**Danio rerio Membrane-bound acylglycerophosphatidylinositol O-acyltransferase mboat7 (mboat7) [Q7SZQ0]**

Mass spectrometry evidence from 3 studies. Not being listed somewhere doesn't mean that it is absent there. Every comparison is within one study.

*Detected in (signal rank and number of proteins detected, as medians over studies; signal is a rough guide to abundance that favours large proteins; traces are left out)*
retina; no. 930 of 1300 (1 study)
embryo; no. 1700 of 3800 (1 study)
PAC2 cells; no. 3200 of 6400 (1 study)